# Metabolites identified in Roma tomato fruit with peel (Solanum lycopersicum)

Roma tomatoes, including the peel, were analysed by untargeted liquid chromatography–tandem mass spectrometry as part of a global food metabolomics survey. Compounds were named by matching fragment spectra to reference libraries, which recovers only a small part of the fruit's chemistry.

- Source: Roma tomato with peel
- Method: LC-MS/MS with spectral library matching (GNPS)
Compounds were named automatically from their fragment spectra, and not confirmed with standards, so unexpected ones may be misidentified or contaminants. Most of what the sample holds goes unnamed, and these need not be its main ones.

- Citric acid
- Feruloylputrescine
- N6-Succinyladenosine
- N6-Threonylcarbamoyladenosine
- Phenylalanine
- Tryptophan

Citric acid is the main organic acid of tomato fruit, and feruloylputrescine is a hydroxycinnamic amide typical of the nightshade family. N6-Threonylcarbamoyladenosine is a modified nucleoside found in transfer RNA.